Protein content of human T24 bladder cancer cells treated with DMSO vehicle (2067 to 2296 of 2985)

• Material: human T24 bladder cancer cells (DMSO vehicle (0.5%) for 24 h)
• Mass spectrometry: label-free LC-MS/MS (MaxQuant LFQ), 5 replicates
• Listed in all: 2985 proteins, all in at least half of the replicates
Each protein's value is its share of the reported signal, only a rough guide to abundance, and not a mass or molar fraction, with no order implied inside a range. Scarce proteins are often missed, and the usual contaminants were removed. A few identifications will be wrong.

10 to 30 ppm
AAMP [Q13685]; ABCA7 [Q8IZY2]; ABHD14B [Q96IU4]; ABRAXAS2 [Q15018]; ADGRE5 [P48960]; ADPGK [Q9BRR6]; AK3 [Q9UIJ7]; ALG1 [Q9BT22]; ANAPC5 [Q9UJX4]; APOBEC3C [Q9NRW3]; ARHGAP17 [Q68EM7]; ATP6AP2 [O75787]; ATP6V0A1 [Q93050]; BCL10 [O95999]; BID [P55957]; BPNT1 [O95861]; BRI3BP [Q8WY22]; CASP3 [P42574]; CASP8 [Q14790]; CAST [P20810]; CBL [P22681]; CBX1 [P83916]; CCNK [O75909]; CD109 [Q6YHK3]; CDC23 [Q9UJX2]; CDIPT [O14735]; CENPB [P07199]; CGGBP1 [Q9UFW8]; CHCHD2/CHCHD2P9 [Q9Y6H1].
CHD2 [O14647]; CHTOP [Q9Y3Y2]; CIAPIN1 [Q6FI81]; COPG2 [Q9UBF2]; COPS7A [Q9UBW8]; CPT1A [P50416]; CSNK1D/CSNK1E [P48730]; CWF19L1 [Q69YN2]; CZIB [Q9NWV4]; DCTN3 [O75935]; DCTN4 [Q9UJW0]; DDX20 [Q9UHI6]; DDX49 [Q9Y6V7]; DDX54 [Q8TDD1]; DFFA [O00273]; DNAJB6 [O75190]; DOCK7 [Q96N67]; DRG2 [P55039]; DSG2 [Q14126]; DST [Q03001]; EBP [Q15125]; ELOVL1 [Q9BW60]; ERC1 [Q8IUD2]; FASTKD2 [Q9NYY8]; FERMT2 [Q96AC1]; FIP1L1 [Q6UN15]; FKBP9 [O95302]; FLYWCH1 [Q4VC44]; FMNL3/FMNL2 [Q8IVF7].
FN3KRP [Q9HA64]; FOXRED1 [Q96CU9]; FUT8 [Q9BYC5]; GALE [Q14376]; GATAD2A [Q86YP4]; GBA1 [P04062]; GBF1 [Q92538]; GFM2 [Q969S9]; GGCT [O75223]; GHITM [Q9H3K2]; GLTP [Q9NZD2]; GNAQ [P50148]; GNE [Q9Y223]; GNL1 [P36915]; GOLGA2 [Q08379]; GOLT1B [Q9Y3E0]; GORASP2 [Q9H8Y8]; GPKOW [Q92917]; GSK3B [P49841]; GSTM3 [P21266]; GTF3C1 [Q12789]; GTF3C3 [Q9Y5Q9]; GULP1 [Q9UBP9]; GYS1 [P13807]; H1-0 [P07305]; HBS1L [Q9Y450]; HGH1 [Q9BTY7]; HGS [O14964]; HMBS [P08397].
IGF2BP1 [Q9NZI8]; IGFBP7 [Q16270]; ILK [Q13418]; IMPDH1 [P20839]; ISG15 [P05161]; ITGA5 [P08648]; KDM3B [Q7LBC6]; KPNA6 [O60684]; LAMA5 [O15230]; LAMC1 [P11047]; LARS2 [Q15031]; LRPAP1 [P30533]; LSM12 [Q3MHD2]; LSM3 [P62310]; MAD1L1 [Q9Y6D9]; MAP1S [Q66K74]; MARCKSL1 [P49006]; MCAT [Q8IVS2]; MEAK7 [Q6P9B6]; MET [P08581]; MGST3 [O14880]; MLKL [Q8NB16]; MPG [P29372]; MRPL16 [Q9NX20]; MRPL17 [Q9NRX2]; MRPL2 [Q5T653]; MRPL28 [Q13084]; MRPL49 [Q13405]; MRPL50 [Q8N5N7].
MRPL53 [Q96EL3]; MRPS10 [P82664]; MYADM [Q96S97]; NAGA [P17050]; NARS2 [Q96I59]; NCAPG2 [Q86XI2]; NEDD4L [Q96PU5]; NEK9 [Q8TD19]; NELFCD [Q8IXH7]; NFU1 [Q9UMS0]; NHP2 [Q9NX24]; NKRF [O15226]; NLE1 [Q9NVX2]; NPLOC4 [Q8TAT6]; NRP1 [O14786]; NSUN5 [Q96P11]; NUP37 [Q8NFH4]; NUP54 [Q7Z3B4]; NUSAP1 [Q9BXS6]; OAS3 [Q9Y6K5]; ORC3 [Q9UBD5]; OSTF1 [Q92882]; PACSIN1 [Q9BY11]; PAF1 [Q8N7H5]; PCM1 [Q15154]; PDCL3 [Q9H2J4]; PDHX [O00330]; PDPR [Q8NCN5]; PFDN4 [Q9NQP4].
PIGT [Q969N2]; PIK3R4 [Q99570]; PIP4K2C [Q8TBX8]; PLCB3 [Q01970]; POLA2 [Q14181]; PON2 [Q15165]; PPFIA1 [Q13136]; PRC1 [O43663]; PRPS1 [P60891]; PSIP1 [O75475]; PSME4 [Q14997]; PSMG1 [O95456]; PTK7 [Q13308]; PTPN11 [Q06124]; PUS1 [Q9Y606]; PYCARD [Q9ULZ3]; QDPR [P09417]; RAB13 [P51153]; RAB32 [Q13637]; RABEP2 [Q9H5N1]; RACGAP1 [Q9H0H5]; RALB [P11234]; RANBP3 [Q9H6Z4]; RDH14 [Q9HBH5]; RIF1 [Q5UIP0]; RIGI [O95786]; RNASEH2A [O75792]; RNF2 [Q99496]; RPS6KA4 [O75676].
RTF1 [Q92541]; RTL5 [Q5HYW3]; S100A2 [P29034]; SCYL1 [Q96KG9]; SENP3 [Q9H4L4]; SH3BGRL [O75368]; SH3GLB1 [Q9Y371]; SH3KBP1 [Q96B97]; SHC1 [P29353]; SKP1 [P63208]; SLC35A4 [L0R6Q1]; SLC35F6 [Q8N357]; SMAD3/SMAD2/SMAD9 [P84022]; SMPD4 [Q9NXE4]; SNX12 [Q9UMY4]; SNX4 [O95219]; SP100/SP140L [P23497]; SRCAP [Q6ZRS2]; STIM1 [Q13586]; STK10 [O94804]; STRN3 [Q13033]; STUB1 [Q9UNE7]; SUMF2 [Q8NBJ7]; SUPT5H [O00267]; SUPT6H [Q7KZ85]; SUPV3L1 [Q8IYB8]; TAF2 [Q6P1X5]; TDRKH [Q9Y2W6]; TELO2 [Q9Y4R8].
TFB1M [Q8WVM0]; TFCP2 [Q12800]; TIMM13 [Q9Y5L4]; TK1 [P04183]; TMED4 [Q7Z7H5]; TMEM165 [Q9HC07]; TMEM30A [Q9NV96]; TMX2 [Q9Y320]; TOGARAM2 [Q6ZUX3]; TPM1 [F5H7S3]; TRIM23 [P36406]; TRIM33 [Q9UPN9]; TRNT1 [Q96Q11]; TTC9C [Q8N5M4]; TUBGCP3 [Q96CW5]; UBE2T [Q9NPD8]; UBR7 [Q8N806]; URB2 [Q14146]; USP15 [Q9Y4E8]; UTRN [P46939]; VAC14 [Q08AM6]; VPS4B [O75351]; VRK2 [Q86Y07]; WDR70 [Q9NW82]; WNK1 [Q9H4A3]; XPO7 [Q9UIA9]; ZW10 [O43264].